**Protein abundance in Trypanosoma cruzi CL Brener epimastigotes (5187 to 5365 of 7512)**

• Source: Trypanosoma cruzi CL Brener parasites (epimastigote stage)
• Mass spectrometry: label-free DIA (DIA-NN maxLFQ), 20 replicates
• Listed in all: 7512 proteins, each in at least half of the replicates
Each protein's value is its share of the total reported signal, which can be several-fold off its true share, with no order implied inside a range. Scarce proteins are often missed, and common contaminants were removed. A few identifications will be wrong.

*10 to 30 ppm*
• Tc00.1047053450155.9 (Uncharacterized protein) [Q4CL41]
• Tc00.1047053463451.10 (non-specific serine/threonine protein kinase) [Q4CLJ0]
• Tc00.1047053473111.10 (Lathosterol oxidase, putative) [Q4CKJ7]
• Tc00.1047053503473.20 (tRNA (guanine(37)-N(1))-methyltransferase 1) [Q4CNL4]
• Tc00.1047053503653.30 (Ribosomal RNA processing protein 41B, putative) [Q4CZ56]
• Tc00.1047053503753.20 (Uncharacterized protein) [Q4CQR3]
• Tc00.1047053503781.10 (Neurobeachin/beige protein) [Q4D8V3]
• Tc00.1047053503815.20 (Lysine--tRNA ligase) [Q4CRU7]
• Tc00.1047053503821.19 (Trichohyalin-plectin-homology domain-containing protein) [Q4CMX2]
• Tc00.1047053503823.20 (IQ calmodulin-binding motif containing protein) [Q4DLH9]
• Tc00.1047053503891.110 (Dolicholphosphate-mannose synthase) [Q4D5U1]
• Tc00.1047053503917.7 (RRM domain-containing protein) [Q4D078]
• Tc00.1047053503955.70 (Translation initiation factor, putative) [Q4DH88]
• Tc00.1047053503999.90 (RRM domain-containing protein) [Q4DGD3]
• Tc00.1047053504001.6 (non-specific serine/threonine protein kinase) [Q4CW24]
• Tc00.1047053504035.90 (Translation initiation factor IF-2, putative) [Q4DI82]
• Tc00.1047053504051.40 (Uncharacterized protein) [Q4CZV0]
• Tc00.1047053504071.40 (Uncharacterized protein) [Q4D756]
• Tc00.1047053504085.30 (RNA-binding protein, putative) [Q4D354]
• Tc00.1047053504129.20 (Uncharacterized protein) [Q4CSF1]
• Tc00.1047053504147.320 (Pre-mRNA-splicing factor Syf1-like N-terminal HAT-repeats domain-containing protein) [Q4DZL7]
• Tc00.1047053504171.30 (tRNA (adenine(58)-N(1))-methyltransferase non-catalytic subunit TRM6) [Q4CWY5]
• Tc00.1047053504243.30 (CHAT domain-containing protein) [Q4D106]
• Tc00.1047053504741.149 (Uncharacterized protein) [Q4D491]
• Tc00.1047053504797.90 (Uncharacterized protein) [Q4DJ20]
• Tc00.1047053504827.100 (Glutathione S-transferase) [Q4DNE4]
• Tc00.1047053504867.129 (Uncharacterized protein) [Q4DEH2]
• Tc00.1047053505919.20 (Trans-sialidase, putative) [Q4D8B3]
• Tc00.1047053505987.20 (WW domain-containing protein) [Q4CY17]
• Tc00.1047053505999.140 (Metal-binding domain-containing protein) [Q4DNV3]
• Tc00.1047053506017.51 (Retrotransposon hot spot (RHS) protein, putative) [Q4CX54]
• Tc00.1047053506181.40 (Uncharacterized protein) [Q4DHK1]
• Tc00.1047053506189.20 (Uncharacterized protein) [Q4CNK0]
• Tc00.1047053506211.130 (Guanine nucleotide-binding protein-like 3 N-terminal domain-containing protein) [Q4DYK5]
• Tc00.1047053506229.70 (RNA helicase) [Q4D4P7]
• Tc00.1047053506257.60 (GPN-loop GTPase) [Q4D3M5]
• Tc00.1047053506265.140 (Uncharacterized protein) [Q4DT11]
• Tc00.1047053506275.30 (Rieske domain-containing protein) [Q4D728]
• Tc00.1047053506375.120 (Uncharacterized protein) [Q4DE72]
• Tc00.1047053506401.290 (Uncharacterized protein) [Q4E3R6]
• Tc00.1047053506445.80 (RNA editing complex protein MP61) [Q4DHG3]
• Tc00.1047053506503.4 (Transporter, putative) [Q4DRE6]
• Tc00.1047053506517.110 (Uncharacterized protein) [Q4DDA6]
• Tc00.1047053506529.180 (Uncharacterized protein) [Q4E5R2]
• Tc00.1047053506529.220 (Uncharacterized protein) [Q4E5Q9]
• Tc00.1047053506529.440 (Uncharacterized protein) [Q4E5N7]
• Tc00.1047053506559.190 (Dual specificity protein phosphatase, putative) [Q4E5B2]
• Tc00.1047053506577.150 (Uncharacterized protein) [Q4DR79]
• Tc00.1047053506577.20 (MYND-type domain-containing protein) [Q4DR91]
• Tc00.1047053506595.104 (Ribosomal P protein AGP2beta-1, putative) [Q4DLC2]
• Tc00.1047053506619.40 (Tyrosyl-DNA phosphodiesterase (Tdp1), putative) [Q4DE23]
• Tc00.1047053506627.10 (AMP deaminase 2, putative) [Q4D9D3]
• Tc00.1047053506627.60 (ADP-ribosylation factor, putative) [Q4D9C9]
• Tc00.1047053506661.130 (Ion transport protein, putative) [Q4DHX1]
• Tc00.1047053506673.30 (Uncharacterized protein) [Q4D6C9]
• Tc00.1047053506697.60 (Nuclear condensin complex subunit 3 C-terminal domain-containing protein) [Q4D393]
• Tc00.1047053506735.70 (Uncharacterized protein) [Q4DB57]
• Tc00.1047053506839.14 (Uncharacterized protein) [Q4DCU7]
• Tc00.1047053506853.30 (Methyltransferase, putative) [Q4D186]
• Tc00.1047053506855.330 (Golgin-84) [Q4E1R3]
• Tc00.1047053506925.450 (Autophagy-related protein 9) [Q4E4K7]
• Tc00.1047053506933.40 (DNA replication licensing factor MCM2) [Q4DCB3]
• Tc00.1047053507001.50 (Uncharacterized protein) [Q4DF23]
• Tc00.1047053507023.230 (Splicing factor 3A, putative) [Q4DZ62]
• Tc00.1047053507073.30 (Uncharacterized protein) [Q4CX81]
• Tc00.1047053507093.100 (Uncharacterized protein) [Q4E1P6]
• Tc00.1047053507093.50 (Nucleoporin) [Q4E1Q5]
• Tc00.1047053507167.70 (Retrotransposon hot spot (RHS) protein, putative) [Q4DYW3]
• Tc00.1047053507257.70 (Protein farnesyltransferase/geranylgeranyltransferase type-1 subunit alpha) [Q4DJH0]
• Tc00.1047053507509.50 (Peptide deformylase) [Q4D3X8]
• Tc00.1047053507513.90 (RNA-editing complex protein MP100, putative) [Q4D914]
• Tc00.1047053507521.80 (Transmembrane protein) [Q4DNC8]
• Tc00.1047053507541.10 (JmjC domain-containing protein) [Q4CSP2]
• Tc00.1047053507547.40 (Enoyl-CoA hydratase/Enoyl-CoA isomerase/3-hydroxyacyl-CoA dehydrogenase, putative) [Q4D8W2]
• Tc00.1047053507641.190 (Kinetoplastid kinetochore protein 1) [Q4DYQ6]
• Tc00.1047053507669.210 (RING-type domain-containing protein) [Q4DRV0]
• Tc00.1047053507811.44 (phosphoglycerate mutase (2,3-diphosphoglycerate-dependent)) [Q4DDP0]
• Tc00.1047053507817.60 (Present in the outer mitochondrial membrane proteome 34) [Q4D0J5]
• Tc00.1047053507857.30 (Histone-binding protein RBBP4-like N-terminal domain-containing protein) [Q4D4E9]
• Tc00.1047053507941.20 (Nicastrin) [Q4DEM3]
• Tc00.1047053507949.69 (DNA-directed RNA polymerase 2, RPB12 subunit) [Q4DS11]
• Tc00.1047053507991.30 (HpcH/HpaI aldolase/citrate lyase domain-containing protein) [Q4DJF6]
• Tc00.1047053507993.33 (Treble clef zinc finger domain-containing protein) [Q4E1X5]
• Tc00.1047053508023.40 (Retrotransposon hot spot (RHS) protein, putative) [Q4DTB0]
• Tc00.1047053508065.50 (Phosphatidylinositol-4-phosphate 5-kinase-like protein, putative) [Q4D7Z8]
• Tc00.1047053508141.30 (Bifunctional lysine-specific demethylase and histidyl-hydroxylase) [Q4D641]
• Tc00.1047053508173.200 (Uncharacterized protein) [Q4DV67]
• Tc00.1047053508173.80 (Uncharacterized protein) [Q4DV79]
• Tc00.1047053508175.50 (Uncharacterized protein) [Q4E2Y9]
• Tc00.1047053508177.40 (Uncharacterized protein) [Q4DF45]
• Tc00.1047053508207.80 (Mini-chromosome maintenance complex-binding protein) [Q4DVM7]
• Tc00.1047053508213.20 (RRM domain-containing protein) [Q4CTH6]
• Tc00.1047053508299.89 (RRM domain-containing protein) [Q4D9G5]
• Tc00.1047053508307.40 (Uncharacterized protein) [Q4DRZ2]
• Tc00.1047053508347.140 (TLC domain-containing protein) [Q4DSX0]
• Tc00.1047053508355.180 (Schlafen AlbA-2 domain-containing protein) [Q4E3B0]
• Tc00.1047053508409.260 (C2 domain-containing protein) [Q4DWS0]
• Tc00.1047053508461.149 (Uncharacterized protein) [Q4E4U6]
• Tc00.1047053508461.174 (Splicing factor 3B subunit 10) [Q4E4U3]
• Tc00.1047053508461.390 (DDB1- and CUL4-associated factor 13) [Q4E4S0]
• Tc00.1047053508479.110 (Glutathionylspermidine synthase, putative) [Q4E2L3]
• Tc00.1047053508693.70 (Kinesin light chain) [Q4DTV6]
• Tc00.1047053508707.180 (Ubiquitin hydrolase, putative) [Q4E259]
• Tc00.1047053508707.60 (Uncharacterized protein) [Q4E272]
• Tc00.1047053508711.20 (Leucine-rich repeat protein (LRRP)) [Q4CZL1]
• Tc00.1047053508811.10 (Uncharacterized protein) [Q4D809]
• Tc00.1047053508815.60 (Uncharacterized protein) [Q4DMJ8]
• Tc00.1047053508817.80 (Aurora kinase) [Q4DKE3]
• Tc00.1047053508837.147 (Kinesin, putative) [Q4DUF4]
• Tc00.1047053509029.80 (Uncharacterized protein) [Q4DL56]
• Tc00.1047053509049.30 (Uncharacterized protein) [Q4CTB5]
• Tc00.1047053509053.170 (DREV methyltransferase, putative) [Q4DG03]
• Tc00.1047053509065.40 (Uncharacterized protein) [Q4DHF3]
• Tc00.1047053509099.10 (GTP-binding protein, putative) [Q4DNY5]
• Tc00.1047053509201.10 (Mannosyl-oligosaccharide glucosidase) [Q4CPB6]
• Tc00.1047053509205.40 (Uncharacterized protein) [Q4D7F1]
• Tc00.1047053509229.110 (Potassium channel tetramerisation-type BTB domain-containing protein) [Q4DI16]
• Tc00.1047053509233.230 (GATOR2 complex protein MIO zinc-ribbon like domain-containing protein) [Q4DTX2]
• Tc00.1047053509331.80 (Uncharacterized protein) [Q4DQY1]
• Tc00.1047053509455.90 (Intraflagellar transport protein A1) [Q4DIB8]
• Tc00.1047053509563.10 (Uncharacterized protein) [Q4D010]
• Tc00.1047053509615.10 (Uncharacterized protein) [Q4D2F8]
• Tc00.1047053509639.20 (Uncharacterized protein) [Q4CPE6]
• Tc00.1047053509643.50 (Uncharacterized protein) [Q4DBN5]
• Tc00.1047053509647.60 (CW-type domain-containing protein) [Q4DPB2]
• Tc00.1047053509683.50 (Calmodulin, putative) [Q4DLT9]
• Tc00.1047053509707.10 (Nodulin-like domain-containing protein) [Q4CSB7]
• Tc00.1047053509747.90 (EFHB C-terminal EF-hand domain-containing protein) [Q4DD74]
• Tc00.1047053509827.20 (Uncharacterized protein) [Q4CP47]
• Tc00.1047053509901.110 (Spermidine synthase) [Q4DDT4]
• Tc00.1047053509965.60 (NUDIX hydrolase, putative) [Q4E0V3]
• Tc00.1047053510029.40 (DNA-directed RNA polymerase subunit) [Q4CWD9]
• Tc00.1047053510091.40 (Rev7, putative) [Q4DB95]
• Tc00.1047053510091.90 (Uncharacterized protein) [Q4DB90]
• Tc00.1047053510119.70 (Protein kinase, putative) [Q4CXH6]
• Tc00.1047053510187.400 (Serine/threonine-protein phosphatase) [Q4E4B1]
• Tc00.1047053510219.30 (Cleavage and polyadenylation specificity factor 30 kDa subunit, putative) [Q4CRV4]
• Tc00.1047053510241.30 (Trafficking protein particle complex subunit 13 N-terminal domain-containing protein) [Q4DD52]
• Tc00.1047053510289.70 (PDZ domain-containing protein) [Q4D5M9]
• Tc00.1047053510291.7 (TPR-repeat-containing chaperone protein DnaJ, putative) [Q4CTM6]
• Tc00.1047053510305.50 (Uncharacterized protein) [Q4DCR3]
• Tc00.1047053510517.50 (RPGR-interacting protein 1 first C2 domain-containing protein) [Q4DDE9]
• Tc00.1047053510517.70 (Rapamycin-insensitive companion of TOR2) [Q4DDE7]
• Tc00.1047053510579.60 (Heat shock protein, putative) [Q4D9L8]
• Tc00.1047053510617.19 (Uncharacterized protein) [Q4CM77]
• Tc00.1047053510661.260 (Uncharacterized protein) [Q4DUG7]
• Tc00.1047053510679.14 (Uncharacterized protein) [Q4CYC8]
• Tc00.1047053510687.70 (Roadblock/LAMTOR2 domain-containing protein) [Q4D9Y1]
• Tc00.1047053510743.40 (Protein-S-isoprenylcysteine O-methyltransferase) [Q4D7B7]
• Tc00.1047053510761.10 (Mismatch repair protein PMS1, putative) [Q4DG46]
• Tc00.1047053510763.80 (DNA polymerase II subunit 2) [Q4D1M9]
• Tc00.1047053510819.100 (Mitochondrial carrier protein, putative) [Q4DEN8]
• Tc00.1047053510839.20 (Uncharacterized protein) [Q4CN95]
• Tc00.1047053510885.130 (Uncharacterized protein) [Q4DP45]
• Tc00.1047053510889.20 (BBSome complex member BBS5 PH domain-containing protein) [Q4E2P4]
• Tc00.1047053511003.170 (D-aminoacyl-tRNA deacylase) [Q4DNT3]
• Tc00.1047053511075.30 (DNA 5'-3' helicase) [Q4CZ36]
• Tc00.1047053511115.20 (GTP-binding elongation factor Tu family, putative) [Q4CXN9]
• Tc00.1047053511127.30 (Transmembrane protein) [Q4E417]
• Tc00.1047053511237.70 (Uncharacterized protein) [Q4D7C7]
• Tc00.1047053511389.130 (diphthine methyl ester synthase) [Q4DIT8]
• Tc00.1047053511389.140 (inosine/xanthosine triphosphatase) [Q4DIT7]
• Tc00.1047053511423.160 (RWD domain-containing protein) [Q4DGH6]
• Tc00.1047053511465.20 (Uncharacterized protein) [Q4CPR4]
• Tc00.1047053511507.30 (Cyclosome subunit, putative) [Q4DB15]
• Tc00.1047053511545.199 (AMP deaminase, putative) [Q4DMR1]
• Tc00.1047053511559.30 (Ras-related GTP-binding protein, putative) [Q4CZB6]
• Tc00.1047053511627.60 (Vesicle-associated membrane protein (VAMP), putative) [Q4D837]
• Tc00.1047053511647.40 (Peptidyl-prolyl cis-trans isomerase) [Q4D6X4]
• Tc00.1047053511649.120 (Thioredoxin domain-containing protein) [Q4DL04]
• Tc00.1047053511711.30 (ERF1 methyltransferase catalytic subunit) [Q4D5T3]
• Tc00.1047053511727.90 (V-type proton ATPase subunit a) [Q4DY50]
• Tc00.1047053511733.40 (EF-hand domain-containing protein) [Q4D6R1]
• Tc00.1047053511733.80 (Myosin motor domain-containing protein) [Q4D6Q7]
• Tc00.1047053511751.50 (Protein kinase, putative) [Q4DVW0]
• Tc00.1047053511815.160 (EngB-type G domain-containing protein) [Q4DJ93]
• Tc00.1047053511825.190 (Uncharacterized protein) [Q4DQ36]
• Tc00.1047053511827.90 (Uncharacterized protein) [Q4DQB1]
• Tc00.1047053511903.170 (PCIF1 WW domain-containing protein) [Q4DU78]